Title: 2-Pyrrolidinone

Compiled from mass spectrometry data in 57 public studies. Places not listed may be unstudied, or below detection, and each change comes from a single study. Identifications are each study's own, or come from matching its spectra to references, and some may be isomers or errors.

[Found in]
* blood plasma (Homo sapiens) — 7 studies
* blood serum (Homo sapiens) — 3 studies
* urine (Homo sapiens) — 3 studies
* blood serum (Mus musculus) — 3 studies
* cultured cells (Escherichia coli) — 2 studies
* cerebrospinal fluid (Homo sapiens) — 2 studies
* saliva (Homo sapiens) — 2 studies
* blood plasma (Mus musculus) — 2 studies
* brain (Mus musculus) — 2 studies
* cultured cells (Acinetobacter johnsonii) — 1 study
* cultured cells (Acinetobacter radioresistens) — 1 study
* edible part (Allium cepa) — 1 study
* seedling (Arabidopsis thaliana) — 1 study
* inflorescence (Arabidopsis thaliana) — 1 study
* leaf (Arabidopsis thaliana) — 1 study
* root (Arabidopsis thaliana) — 1 study
* cultured cells (Beauveria bassiana) — 1 study
* blood plasma (Bos taurus) — 1 study
* uterine fluid (Bos taurus) — 1 study
* hypocotyl explant (Brassica napus) — 1 study
* duodenum (Canis lupus familiaris) — 1 study
* ileum (Canis lupus familiaris) — 1 study
* colon (Canis lupus familiaris) — 1 study
* rectum (Canis lupus familiaris) — 1 study
* edible part (Capsicum annuum) — 1 study
* whole larvae (Centroptilum triangulifer) — 1 study
* whole body (Drosophila melanogaster) — 1 study
* head (Drosophila melanogaster) — 1 study
* larva (Duponchelia fovealis) — 1 study
* larva (Duponchelia fovealis with Beauveria bassiana) — 1 study
* feces (Felis catus) — 1 study
* fruit (Fragaria x ananassa) — 1 study
* edible part (Glycine max) — 1 study
* PC-3 cells (Homo sapiens) — 1 study
* K562 cells (Homo sapiens) — 1 study
* cerebellum (Homo sapiens) — 1 study
* inferior temporal gyrus (Homo sapiens) — 1 study
* leaf (Lactuca sativa) — 1 study
* brain (Mesocricetus auratus) — 1 study
* juvenile (Metacarcinus magister) — 1 study
* bone marrow (Mus musculus) — 1 study
* hindbrain (Mus musculus) — 1 study
* kidney (Mus musculus) — 1 study
* bone marrow-derived macrophages (Mus musculus) — 1 study
* cecal contents (Mus musculus with Clostridium sporogenes) — 1 study
* feces (Mus musculus with Clostridium sporogenes) — 1 study
* urine (Mus musculus) — 1 study
* heart (Mus musculus) — 1 study
* edible part (Musa acuminata) — 1 study
* edible part (Ocimum basilicum) — 1 study
* leaf (Ocimum basilicum) — 1 study
* whole plant (Oryza sativa) — 1 study
* rumen fluid (Ovis aries) — 1 study
* fruit (Phoenix dactylifera) — 1 study
* duodenum (Rattus norvegicus) — 1 study
* ileum (Rattus norvegicus) — 1 study
* blood plasma (Rattus norvegicus) — 1 study
* cultured cells (Saccharomyces cerevisiae) — 1 study
* edible part (Solanum lycopersicum) — 1 study
* fruit (Solanum lycopersicum) — 1 study
* edible part (Solanum tuberosum) — 1 study
* seed (Vigna unguiculata) — 1 study
* feces (microbial community with Canis lupus familiaris) — 1 study

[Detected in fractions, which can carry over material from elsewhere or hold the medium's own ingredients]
* cultured cells, culture medium (Acinetobacter johnsonii) — 1 study
* cultured cells, culture medium (Acinetobacter radioresistens) — 1 study
* cultured cells, culture medium (Escherichia coli) — 1 study
* reactor water, culture medium (microbial community) — 1 study

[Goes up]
* clindamycin with placebo (days 26-28) vs baseline — feces of healthy adult domestic shorthair cats — 15-fold (n=8)
* clindamycin with synbiotic (days 26-28) vs baseline — feces of healthy adult domestic shorthair cats — 11-fold (n=8)
* clindamycin with placebo (end of 21-day treatment) vs baseline — feces of healthy adult domestic shorthair research cats — 8.5-fold (n=4)
* 6 weeks after clindamycin with placebo vs baseline — feces of healthy adult domestic shorthair research cats — 3.3-fold (n=8)
* clindamycin with synbiotic (end of 21-day treatment) vs baseline — feces of healthy adult domestic shorthair research cats — 3.4-fold (n=7)
* soaked 5 h vs control (unsoaked) seeds — seeds of cowpea (Vigna unguiculata) — 180000-fold (n=3)
* 6 h mock pre-treatment vs no pre-treatment — conditioned medium (exudate) of Arabidopsis thaliana T87 suspension cells — 3.3-fold (n=7)

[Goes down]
* 1000 nM methotrexate (24 h) vs vehicle — human K562 cells — 1.6-fold (n=10)
* germinated 24 h (30 °C, 6 h light, 110% water) vs soaked 5 h — seeds of cowpea (Vigna unguiculata) — 180000-fold (n=3)
* elf26 vs DMSO mock (6 h) — conditioned medium (exudate) of Arabidopsis thaliana T87 suspension cells — 4-fold (n=7)